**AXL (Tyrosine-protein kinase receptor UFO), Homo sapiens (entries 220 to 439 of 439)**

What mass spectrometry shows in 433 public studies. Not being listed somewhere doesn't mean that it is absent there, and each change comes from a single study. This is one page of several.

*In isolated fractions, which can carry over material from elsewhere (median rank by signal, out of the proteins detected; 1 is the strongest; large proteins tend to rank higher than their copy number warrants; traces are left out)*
• ASC52telo cells, extracellular vesicles; no. 450 of 3700 (1 study)
• glioblastoma cells, culture medium; no. 360 of 2400 (1 study)
• blood plasma, depleted of abundant proteins; no. 310 of 1600 (4 studies, 260 to 470)
• SUIT-2 cells, culture medium; no. 340 of 1900 (1 study)
• keratinocytes, culture medium; no. 320 of 1600 (1 study)
• HBEC34-KT cells, culture medium; no. 580 of 5000 (1 study)
• HaCaT cells, cell surface; no. 280 of 1100 (1 study)
• SW1573 cells, culture medium; no. 260 of 970 (1 study)
• AsPC-1 cells, culture medium; no. 320 of 1300 (1 study)
• cerebrospinal fluid, depleted of abundant proteins; no. 330 of 1400 (2 studies, 210 to 440)
• iPSC-derived cardiomyocytes, culture medium; no. 340 of 1500 (1 study)
• pancreatic stellate cells, culture medium; no. 300 of 1100 (1 study)
• IMR-90 cells, insoluble fraction; no. 790 of 7300 (1 study)
• A431 cells, culture medium; no. 310 of 1100 (1 study)
• lung cancer cell lines, culture medium; no. 620 of 4100 (1 study)
• HF-TERT fibroblasts, cell surface (Homo sapiens with human cytomegalovirus); no. 410 of 1700 (1 study)
• MOLM-14 cells, extracellular vesicles; no. 530 of 2800 (1 study)
• fibroblasts, organelles; no. 940 of 6700 (1 study)
• N/TERT keratinocytes, cell surface; no. 610 of 2800 (1 study)
• glioblastoma cells, mitochondria-associated membranes; no. 1100 of 7500 (1 study)
• fibroblasts, organelles (Homo sapiens with Murine respirovirus); no. 1000 of 6700 (1 study)
• ARPE-19 cells, early endosomes; no. 710 of 2600 (1 study)
• cancer-associated fibroblasts, culture medium; no. 920 of 4100 (1 study)
• colorectal cancer cell lines, culture medium; no. 940 of 4100 (1 study)
• PC-3 cells, membranes; no. 1100 of 4600 (1 study)
• HNSCC cell lines, culture medium; no. 880 of 3000 (1 study)
• MDA-MB-231 cells, membranes; no. 1100 of 4300 (1 study)
• fibroblasts, nucleus; no. 1900 of 6600 (1 study)
• fibroblasts, nucleus (Homo sapiens with Murine respirovirus); no. 2000 of 6600 (1 study)

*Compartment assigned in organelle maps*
• plasma membrane; U2OS cells, U251 cells, THP-1 cells, CFBE41o- cells, A549 cells

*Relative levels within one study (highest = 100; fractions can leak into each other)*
• pleura cancer cell lines 100, kidney cancer cell lines 88, central nervous system cancer cell lines 73, thyroid cancer cells 69, down to haematopoietic and lymphoid cancer cell lines 10
• BT-549 cells 100, HCC1937 cells 57, HCC1187 cells 18, HCC70 cells 16, down to MCF7 cells 12
• HCC1143 cells 100, HCC38 cells 66, MDA-MB-157 cells 60, SUM149PT cells 30, down to MCF7 cells 16
• MDA-MB-231 cells 100, BT-549 cells 66, HCC1937 cells 20, SUM185PE cells 14, down to HCC2157 cells 13
• foreskin fibroblasts 100, induced pluripotent stem cells 19, embryoid bodies 19
• foreskin fibroblasts 100, embryoid bodies 46, embryonic stem cells 36
• foreskin fibroblasts 100, embryoid bodies 51, embryonic stem cells 35
• SU.86.86 cells 100, KYSE-270 cells 13
• PNT2 cells membranes 100
• fractions of trophectoderm stem cells: extracellular vesicles 100, nanovesicles 33, whole 21
• RPE1 cells 100, U2OS cells 54, HCT116 cells 12, HEK293T cells 9
• HLE cells 100, HLF cells 88, PH5CH hepatocytes 75, SNU-182 cells 61, down to HuH-1 cells 1
• BLM cells 100, LPS141 cells 59, SK-MEL-147 cells 56, A431 cells 48, down to SK-MEL-2 cells 3
• Panc 10.05 cells 100, SW1990 cells 28, HPAC cells 24, PANC-1 cells 13, down to MIA PaCa-2 cells 1
• GAMG cells 100, U2OS cells 40, A549 cells 23, RKO cells 13, down to HEK293 cells 1
• HLE cells 100, HLF cells 87, PH5CH-LTm cells 77, PH5CH cells 74, down to HuH-1 cells 1
• NCI-H1975 cells culture medium 100, NCI-H23 cells culture medium 24
• GIN31 cells 100, GIN8 cells 41, GIN28 cells 34, astrocytes 21
• GIN31 cells membranes 100, GIN8 cells membranes 30, GIN28 cells membranes 24, astrocytes membranes 21
• SK-OV-3 cells 100, CaOV3 cells 40, ES-2 cells 40, JHOC-5 cells 21, down to KURAMOCHI cells 10
• fractions of MDA-MB-231 cells: small extracellular vesicles 100, blebbisomes 69, motile vesicles 48, large extracellular vesicles 25

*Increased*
• BRAF-inhibitor-resistant A375R vs parental A375, both DMSO-treated [BRAF-inhibitor-resistant human A375R melanoma cells selected with PLX4032 vs human A375 melanoma cells]: 2.3× (n=4)
• IFN-beta deltaS13 10x vs mock [human A549 lung epithelial cells carrying an ISG15-promoter Renilla reporter (AIR cells)]: 1.6× (n=3)
• osteogenic induction for 14 days vs growth medium (day 0), mock control cells [human ASC/TERT1 adipose-derived mesenchymal stem cells carrying an empty vector]: 2.6× (n=3)
• osteogenic induction for 14 days vs growth medium (day 0), control shRNA cells [human ASC/TERT1 adipose-derived mesenchymal stem cells carrying a control shRNA vector]: quantified only in shCtrl day 14 (n=3)
• paraquat (100 µM, 24 h) vs untreated [primary human brain microvascular endothelial cells]: 2.3× (n=3)
• embryoid body differentiation vs undifferentiated stem cells [embryoid bodies differentiated from human HS980 embryonic stem cells vs human HS980 embryonic stem cells]: 1.4× (n=3)
• differentiated glioma cells vs glioma stem-like cells [conditioned medium of patient-derived human glioblastoma cell lines MGG4, MGG6 and MGG8]: quantified only in differentiated cells (n=3)
• gefitinib-resistant HCC827/GR vs parental HCC827 [human HCC827 lung adenocarcinoma cells]: quantified only in GR resistant (n=3)
• IQGAP1 knockout vs parental [human HFE145 gastric epithelial cells]: 1.8× (n=4)
• MG132 (from 2 h after infection) vs no MG132, in vaccinia virus infection at 12 h [human HFFF-TERT fibroblasts]: 3.1× (n=3)
• NCGC-6782 (1 µM, 24 h) vs DMSO [human HT-1080 cells]: 1.8× (n=4)
• PHD2 and GSTP1 double knockout vs control [human HT29 colorectal cancer cells]: 1.8× (n=3)
• day 17 of differentiation vs day 0 [human induced pluripotent stem cells differentiated into keratinocytes in culture]: 1.6× (n=5)
• chronic BRAF-inhibitor resistant vs parental, both DMSO-treated [human K029A melanoma cells]: 16× (n=3)
• imatinib-resistant ImR vs parental K562, both drug-free [human K562 chronic myeloid leukemia cells and their imatinib-resistant derivative ImR]: 2× (n=4)
• doxycycline-induced expanded PABPN1 (Ala16) vs vehicle [cytosolic fraction of human MB135 myoblasts with inducible PABPN1 Ala16]: 1.7× (n=3)
• co-culture with neural progenitor cells vs spheroids alone [human MCF-7 breast cancer cells FACS-sorted from 3D spheroids]: 1.3× (n=4)
• PLXNB2 siRNA knockdown vs control siRNA, both as clusters [human MDA-MB-231 breast cancer cells]: 1.6× (n=3)
• MDA-MB-231 triple-negative breast cancer cells vs non-tumorigenic MCF-10A cells [human MDA-MB-231 breast cancer cells vs human MCF-10A breast epithelial cells]: 12× (n=9)
• TGFb1 (20 ng/ml, 5 h) vs untreated, both with control siRNA [conditioned medium of immortalized Duchenne muscular dystrophy human myotubes]: 1.9× (n=3)
• TGFb1 (20 ng/ml, 5 h) vs untreated, both with SETDB1 knockdown [conditioned medium of immortalized Duchenne muscular dystrophy human myotubes]: 1.6× (n=3)
• IFN-γ (48 h) vs no IFN-γ, both with PTP4A1 siRNA [human NCI-H1944 lung adenocarcinoma cells]: 1.7× (n=3)
• day 8 vs day 0 of neuronal induction, 3D culture [human ReNcell neural stem cells differentiated into neurons]: 1.3× (n=2)
• 12 h after enzymatic dissociation vs undissociated monolayer [human induced pluripotent stem cell-derived retinal pigment epithelium monolayers]: 1.7× (n=3)
• 48 h after enzymatic dissociation vs undissociated monolayer [human induced pluripotent stem cell-derived retinal pigment epithelium monolayers]: 2× (n=3)
• vemurafenib-resistant vs vemurafenib-sensitive parental cells [human RKO colon carcinoma cells]: 1.9× (n=7)
• 10 µM TCBPA vs DMSO (8 days) [in vitro differentiated human SGBS adipocytes]: 1.5× (n=4)
• 40 nM bis-HTE-dd-cGAMP for 18 h vs untreated [human THP-1 monocytic cells]: 5.1× (n=4)
• chloroquine vs untreated [small extracellular vesicles from human triple-negative breast cancer cells]: 1.5× (n=3)
• chloroquine vs untreated, both in MAP1LC3B knockout [small extracellular vesicles from human triple-negative breast cancer cells]: 1.8× (n=2)
• temozolomide for 21 days vs untreated [human U251 glioblastoma cells under continuous temozolomide treatment]: 1.8× (n=5)

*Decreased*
• 6 Gy irradiation (48 h) vs untreated, in PBRM1 knockout cells [human 1BR3-hTERT immortalized fibroblasts]: 2.2× (n=2)
• CR-1-31-B (10 nM, 36 h) vs DMSO [BRAF-inhibitor-resistant human A375R melanoma cells selected with PLX4032]: 1.8× (n=4)
• gefitinib (48 h) vs untreated, both with control siRNA [human A431 epidermoid carcinoma cells]: 1.3× (n=3)
• gefitinib (48 h) vs untreated, both with BCL6 siRNA [human A431 epidermoid carcinoma cells]: 1.4× (n=3)
• PR8 wild-type influenza A virus infection vs mock [human A549 cells]: 2.2× (n=6)
• A. baumannii outer membrane vesicles (100 μg/ml, 3 h) vs PBS [human A549 lung epithelial cells]: 1.6× (n=5)
• dexamethasone (1 µM, 48 h) vs untreated [human A549 lung adenocarcinoma cells]: 2.2× (n=4)
• influenza A virus infection (18 h) vs mock [human A549 cells]: 3.2× (n=3)
• SARS-CoV-2 infection (24 h) vs uninfected [human A549-ACE2 cells]: 2.2× (n=2)
• adrenocortical tumour vs normal adrenal tissue [adrenal gland tissue from children]: 2.4× (n=32)
• about 31-33 weeks vs about 20 weeks of gestation [albumin-depleted amniotic fluid from pregnant women]: 1.4× (n=7)
• 100 µM paraquat (24 h) vs untreated [primary human brain microvascular endothelial cells expanded in culture]: 1.8× (n=3)
• SARS-CoV-2 infection (24 h) vs mock [human Calu-3 cells]: 1.8× (n=3)
• 0.1% blood spike-in vs no blood [cerebrospinal fluid from human donors]: 1.7× (n=4)
• 1% blood spike-in vs no blood [cerebrospinal fluid from human donors]: 5.6× (n=4)
• subarachnoid hemorrhage vs control [cerebrospinal fluid from human patients]: 1.3× (n=4)
• p53 and p62 double knockdown vs control shRNA [cultured human cancer cells carrying mutant p53 R273H]: 1.5× (n=2)
• STM METTL3 inhibitor vs DMSO [secreted proteins in conditioned medium of cultured human cells]: 1.4× (n=4)
• leader vs follower subpopulation [conditioned medium of human H1299 leader subpopulation cells vs conditioned medium of human H1299 follower subpopulation cells]: 14× (n=4)
• LIN28B siRNA vs non-targeting control siRNA [human Daoy medulloblastoma cells]: 2.1× (n=3)
• rosiglitazone vs solvent control [adipocytes differentiated in culture from stromal vascular fraction cells of human subcutaneous adipose tissue]: 1.9× (n=7)
• 5 µM clomiphene citrate (24 h) vs untreated [secretome of human fallopian tube secretory epithelial cells expanded in culture from tubal tissue]: 2.5× (n=3)
• HSV-1 infection 36 h vs 0 h [human gingival fibroblasts cultured in vitro]: 1.6× (n=3)
• HSV-1 infection 48 h vs 0 h [human gingival fibroblasts cultured in vitro]: 1.7× (n=3)
• 5 µM DDI199 (48 h) vs untreated [patient-derived GNS166 glioma stem cells]: 5.1× (n=3)
• 5 µM FRB44 vs untreated [patient-derived GNS166 glioma stem cells cultured as adherent neural stem cell cultures]: 4.8× (n=4)
• 5 µM FRB56 vs untreated [patient-derived GNS166 glioma stem cells cultured as adherent neural stem cell cultures]: 7.2× (n=4)
• auxin-induced UPF1 depletion (18 h) vs DMSO [human HCT116 cells with auxin-inducible degron-tagged UPF1]: 1.6× (n=5)
• auxin-induced UPF1 depletion (24 h) vs DMSO [human HCT116 cells with auxin-inducible degron-tagged UPF1]: 1.7× (n=4)
• vaccinia virus 8 h vs 18 h mock [human HFFF-TERT fibroblasts]: 1.4× (n=3)
• vaccinia virus 12 h vs 18 h mock [human HFFF-TERT fibroblasts]: 1.8× (n=3)
• vaccinia virus 18 h vs 18 h mock [human HFFF-TERT fibroblasts]: 2.3× (n=3)
• vaccinia virus infection (18 h) vs mock [human HFFF-TERT fibroblasts, cell-surface glycoprotein enrichment]: 5.1× (n=2)
• HCMV lacking UL148 and UL148D vs wild-type HCMV [cell surface of human HF-TERT fibroblasts infected with HCMV for 72 h]: 2.1× (n=2)
• Torin2 (24 h) vs DMSO [human HMC3 microglial cells]: 1.5× (n=3)
• miR-940 overexpression vs control pre-miR transfection [human HT-1080 fibrosarcoma cells]: 27× (n=4)
• RSL3 vs vehicle (DMSO) [human HT-1080 fibrosarcoma cells]: 1.4× (n=3)
• PSTK knockout vs wild type, both treated with BSO [human HT-1080 cells]: 1.6× (n=5)
• ionizing radiation-induced senescence vs proliferating cells [human hTERT RPE-1 retinal pigment epithelial cells]: 3.7× (n=4)
• 10 µM DUBTAC A1 (48 h) vs DMSO [human Huh7 cells]: 1.6× (n=3)
• replicative senescent vs proliferative [NP-40-insoluble fraction of human IMR90 lung fibroblasts]: 2.2× (n=4)
• replicative senescent vs proliferative, both ATP-supplemented [NP-40-insoluble fraction of human IMR90 lung fibroblasts]: 2.2× (n=4)
• replicative senescent vs proliferative [NP-40-soluble fraction of human IMR90 lung fibroblasts]: 2.3× (n=4)
• replicative senescent vs proliferative, both ATP-supplemented [NP-40-soluble fraction of human IMR90 lung fibroblasts]: 2.1× (n=4)
• replicative senescent vs proliferative [total lysate of human IMR90 lung fibroblasts]: 2.2× (n=4)
• Inflachromene (5 days) vs untreated [proliferative early-passage human IMR90 lung fibroblasts]: 3.6× (n=3)
• serum starvation (0.01% FBS, 1 day) vs complete medium [proliferative early-passage human IMR90 lung fibroblasts]: 2.2× (n=3)
• hydrogen peroxide (2 h, lysed 24 h later) vs untreated [proliferative early-passage human IMR90 lung fibroblasts]: 2× (n=3)
• replicative senescence vs proliferative cells [human IMR90 lung fibroblasts]: 1.6× (n=4)
• replicative senescence vs proliferative [human IMR90 lung fibroblasts]: 1.5× (n=4)
• replicative senescence vs proliferative, both treated with 8 uM Bortezomib for 4 h [human IMR90 lung fibroblasts]: 1.6× (n=4)
• day 7 of neuronal induction vs undifferentiated iPSCs [human iPSC-derived cells carrying doxycycline-inducible NGN2, cultured feeder-free]: quantified only in iPSC (n=3)
• iPSC 201B7 vs parental dermal fibroblasts [human induced pluripotent stem cells 201B7 vs human dermal fibroblasts HDF1388 in culture]: 2.2× (n=3)
• day 60 vs day 5 of maturation, cTnC D65A mutant [human iPSC-derived cardiomyocytes]: 12× (n=3)
• LPS (24 h) vs unstimulated [human iPSC-derived macrophages (KOLF2 line) differentiated in culture]: 2.2× (n=3)
• day 3 of neuronal differentiation vs undifferentiated iPSCs [human KOLF2.1J iPSCs differentiated into neurons in culture]: 8.3× (n=5)
• day 7 of neuronal differentiation vs undifferentiated iPSCs [human KOLF2.1J iPSCs differentiated into neurons in culture]: quantified only in day 0 (n=5)
• day 14 of neuronal differentiation vs undifferentiated iPSCs [human KOLF2.1J iPSCs differentiated into neurons in culture]: quantified only in day 0 (n=5)
• day 21 of neuronal differentiation vs undifferentiated iPSCs [human KOLF2.1J iPSCs differentiated into neurons in culture]: quantified only in day 0 (n=5)
• day 28 of neuronal differentiation vs undifferentiated iPSCs [human KOLF2.1J iPSCs differentiated into neurons in culture]: quantified only in day 0 (n=5)
• day 9 of differentiation vs day 0 iPSCs [human Ff-I01 iPSCs differentiated into hepatocyte-like cells in 2D culture]: 4× (n=3)
• day 21 of differentiation vs day 0 iPSCs [human Ff-I01 iPSCs differentiated into hepatocyte-like cells in 2D culture]: 4.3× (n=3)
• erdafitinib-resistant vs parental [human JMSU1 bladder cancer cells]: 2.7× (n=3)
• differentiation day 1 (24 h) vs proliferating myoblasts (day -1) [immortalized human KM155C25 skeletal muscle satellite cells]: 1.7× (n=3)
• large cell neuroendocrine carcinoma vs adenocarcinoma [early-stage non-small cell lung cancer tumours]: 1.3× (n=10)
• palbociclib (7 days) vs DMSO, in serum-containing medium [human MDA-MB-231 breast cancer cells]: 1.6× (n=2)
• palbociclib (7 days) vs DMSO, serum-free medium for the last 24 h [human MDA-MB-231 breast cancer cells]: 1.5× (n=3)
• palbociclib (7 days) vs DMSO [serum-free culture medium of human MDA-MB-231 breast cancer cells]: 4.4× (n=3)
• Melbourne Medium vs conventional DMEM, both in 2D culture [human MDA-MB-231 breast cancer cells]: 6.9× (n=4)
• CPYPP (10 µM, 24 h) vs untreated [human MDA-MB-435 cells]: 3.1× (n=2)
• 100 nM crenolanib vs DMSO control [extracellular vesicles secreted by human MOLM-14 acute myeloid leukemia cells]: 1.7× (n=3)
• 10 nM crenolanib plus 50 nM HPI-1 vs DMSO control [extracellular vesicles secreted by human MOLM-14 acute myeloid leukemia cells]: 1.4× (n=3)
• IFN-γ (24 h) vs no IFN-γ, both with negative control siRNA [human NCI-H1944 lung adenocarcinoma cells]: 1.8× (n=3)
• IFN-γ (24 h) vs no IFN-γ, both with PTP4A1 siRNA [human NCI-H1944 lung adenocarcinoma cells]: 1.4× (n=3)
• RMC-7977 (168 h) vs DMSO [human PANC-1 pancreatic cancer cells]: 2.5× (n=3)
• 5 uM brequinar (7 days) vs DMSO [human PaTu-8902 pancreatic cancer cells]: 1.4× (n=3)
• compound T (48 h) vs DMSO [human PC3 cells]: 7.2× (n=3)
• palbociclib 6 days vs 2 days [human RPE1 cells arrested in G1 with palbociclib]: 2.1× (n=3)
• palbociclib alone (enlarged) vs palbociclib plus Torin1 for 6 days [human RPE1 cells arrested in G1 with palbociclib]: 1.3× (n=3)
• differentiation for 10 days vs undifferentiated, wild type [human SH-SY5Y neuroblastoma cells]: 5.6× (n=3)
• 500 nM decitabine vs untreated [human SKOV3-IP1 ovarian cancer cells]: 2.2× (n=3)
• 39 °C vs 37 °C in non-silencing control cells [human U-2 OS osteosarcoma cells]: quantified only in control 37 °C (n=4)
• H2O2 (20 min) vs untreated [chromatin fraction of human U2OS cells]: 1.6× (n=4)
• H2O2 (60 min) vs untreated [chromatin fraction of human U2OS cells]: 2.8× (n=4)
• laminar shear stress vs static [human umbilical vein endothelial cells (HUVEC) cultured under flow or static conditions]: 1.9× (n=4)
• CKD stage 3 vs healthy controls [urine of adult people]: 3.5× (n=6)
• CKD stage 5 vs healthy controls [urine of adult people]: 91× (n=6)
• CKD stage 5 vs CKD stage 1 [urine of adult people]: 69× (n=9)
• recipients 4 weeks after transplantation vs donors before transplantation [urine of people in living kidney transplantation]: 3.9× (n=23)
• reconditioning with whole blood vs decellularized [tissue-engineered human veins]: 1.5× (n=15)
• aging vs control [human WI-38 fibroblast cells]: 3.2×

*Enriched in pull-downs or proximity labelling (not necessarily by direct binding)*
• HA-SARS-CoV-2 ORF3 pull-down vs control pull-down [anti-HA pull-downs from human A549 cells expressing HA-tagged viral proteins]: 5× (n=4)
• CD9-TurboID vs cytosolic TurboID, 30 min biotin [streptavidin pull-downs of biotinylated proteins from CD9-knockout human A549 lung epithelial cells]: quantified only in CD9 uninfected 30 min (n=3)
• CD9-TurboID vs cytosolic TurboID, 60 min biotin [streptavidin pull-downs of biotinylated proteins from CD9-knockout human A549 lung epithelial cells]: quantified only in CD9 uninfected 60 min (n=3)
• CD9-TurboID vs cytosolic TurboID, 240 min biotin [streptavidin pull-downs of biotinylated proteins from CD9-knockout human A549 lung epithelial cells]: quantified only in CD9 uninfected 240 min (n=3)
• AXL-BirA* with doxycycline and biotin vs biotin only [NeutrAvidin pull-downs from human H1299 cells carrying doxycycline-inducible AXL-BirA*-FLAG]: quantified only in AXL BioID (n=3)
• AXL-BirA* with doxycycline and biotin vs doxycycline only [NeutrAvidin pull-downs from human H1299 cells carrying doxycycline-inducible AXL-BirA*-FLAG]: 24× (n=3)
• AXL-BirA-HA pull-down vs BirA-HA alone, both not stimulated [BioID streptavidin pull-downs from human HEK293 cells]: quantified only in AXL bait (n=3)
• AXL-BirA-HA pull-down vs BirA-HA alone, both stimulated with GAS6 [BioID streptavidin pull-downs from human HEK293 cells]: quantified only in AXL bait GAS6 (n=3)
• FLAG-AXL pull-down vs empty vector pull-down [anti-FLAG pull-downs from human HKE3 cells]: 17× (n=6)
• AXL-BirA-HA pull-down vs BirA-HA alone, both not stimulated [BioID streptavidin pull-downs from human LN229 glioblastoma cells]: quantified only in AXL bait (n=3)
• AXL-BirA-HA pull-down vs BirA-HA alone, both stimulated with GAS6 [BioID streptavidin pull-downs from human LN229 glioblastoma cells]: quantified only in AXL bait GAS6 (n=3)
• Flag-UBL3 pull-down vs Flag-UBL3 C113/114A mutant pull-down [anti-FLAG pull-downs from human MDA-MB-231 cells]: 8.8× (n=3)
• 1 µM XO44 probe vs no probe (DMSO only) [XO44 probe pull-downs from human MV4-11 cells]: quantified only in Probe only (n=2)
• APEX2 biotinylation with H2O2 vs no H2O2 control, both DMSO [APEX2-FLAG-LC3B proximity-labeling pull-downs of autophagosome-enriched fractions from human U2OS cells]: 4.7× (n=4)
• MCL1 pull-down vs control IgG, in control siRNA cells [immunoprecipitates from human U2OS cells]: quantified only in MCL1 IP, control siRNA (n=3)
• biotin-labelled surface pull-down vs no-biotin control [surface-biotinylated proteins from human U-87 MG glioblastoma cells]: quantified only in U87 biotin (n=3)
• surface-biotinylated capture vs control capture, normoxia [streptavidin pull-downs from human U87MG glioma cells]: 21× (n=3)
• surface-biotinylated capture vs control capture, hypoxia [streptavidin pull-downs from human U87MG glioma cells]: 9.6× (n=3)
• endocytosed biotinylated capture vs control capture, normoxia [streptavidin pull-downs from human U87MG glioma cells]: 5× (n=3)
• endocytosed biotinylated capture vs control capture, hypoxia [streptavidin pull-downs from human U87MG glioma cells]: 3.8× (n=3)

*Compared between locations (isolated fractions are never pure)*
• P3 subpopulation vs unfractionated bulk sEVs [Homo sapiens cardiac progenitor cells extracellular vesicles]: 2.4× higher (n=4)
• extracellular vesicles vs input CSF [Homo sapiens cerebrospinal fluid]: 3.4× lower (n=2, technical repeats)
• cultured fibroblasts vs cultured keratinocytes [Homo sapiens]: 4.7× higher (n=5)
• fibroblasts vs iPSCs [Homo sapiens]: 5.1× higher (n=3)
• foreskin fibroblasts vs H9 embryonic stem cells [Homo sapiens]: 2.7× higher (n=3)
• foreskin fibroblasts vs HS980 embryonic stem cells [Homo sapiens]: 2.9× higher (n=3)
• HepG2 cells vs PH5CH hepatocytes [Homo sapiens]: 26× lower (n=3)
• HUVECs vs iPSCs [Homo sapiens]: 1.6× higher (n=3)
• KURAMOCHI vs CAOV3 cells [Homo sapiens]: 3.9× lower (n=6)
• MoVes vs small EVs [extracellular vesicles from human MDA-MB-231 breast cancer cells]: 2× lower (n=3)
• RKO cells vs iPSCs [Homo sapiens]: 2.2× higher (n=3)
• extracellular vesicles vs whole cell lysate [Homo sapiens trophectoderm stem cells]: 5× higher (n=6)

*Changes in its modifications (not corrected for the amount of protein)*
• K570 ubiquitylation (GlyGly on lysine) (P30530): atrial fibrillation vs sinus rhythm [left atrial appendage tissue of patients undergoing cardiac valve surgery]: 1.6× higher (n=3)
• S612 phosphorylation (P30530): 10% serum (10 min) vs untreated [human ML-1 cells]: 7.8× lower (n=4)
• S851 phosphorylation (P30530): cisplatin for 24 h vs untreated, V5-CT45 cells [human OVCAR5 ovarian cancer cells]: quantified only in CT45 untreated (n=4)
• S884 phosphorylation (P30530): 10% serum (10 min) vs untreated [human ML-1 cells]: 1.6× lower (n=4)
• T509 phosphorylation (P30530): 10% serum (10 min) vs untreated [human ML-1 cells]: 4.5× higher (n=4)
• Y702 phosphorylation (P30530): osimertinib-resistant AZR3 vs sensitive parental, both DMSO-treated [human H1975 lung adenocarcinoma cells]: 5.3× higher (n=3)
• Y702 phosphorylation (P30530): osimertinib-resistant AZR4 vs sensitive parental, both DMSO-treated [human H1975 lung adenocarcinoma cells]: 3.5× higher (n=3)
• Y702 phosphorylation (P30530): osimertinib-resistant AZR3 vs sensitive parental, both treated with 50 nM osimertinib for 1 h [human H1975 lung adenocarcinoma cells]: 6× higher (n=3)
• Y702 phosphorylation (P30530): imatinib-resistant ImR vs parental K562, both drug-free [human K562 chronic myeloid leukemia cells and their imatinib-resistant derivative ImR]: 6.3× higher (n=4)
• Y703 phosphorylation (P30530): imatinib-resistant ImR vs parental K562, both drug-free [human K562 chronic myeloid leukemia cells and their imatinib-resistant derivative ImR]: 4.7× higher (n=4)
• Y703 phosphorylation (P30530): imatinib vs untreated in K562 [human K562 chronic myeloid leukemia cells and their imatinib-resistant derivative ImR]: 1.9× higher (n=4)
• Y866 phosphorylation (P30530): 10% serum (10 min) vs untreated [human cardiac myocytes (HCM) in culture]: 1.7× lower (n=4)
• Y866 tyrosine phosphorylation (P30530): CSK inhibitor (120 min) vs DMSO [human HBL1 B-cell lymphoma cells]: 3.8× lower (n=3)
• Y866 phosphorylation (P30530): imatinib-resistant ImR vs parental K562, both drug-free [human K562 chronic myeloid leukemia cells and their imatinib-resistant derivative ImR]: 2.9× higher (n=4)
• Y866 phosphorylation (P30530): 10% serum (10 min) vs untreated [human ML-1 cells]: 2× higher (n=4)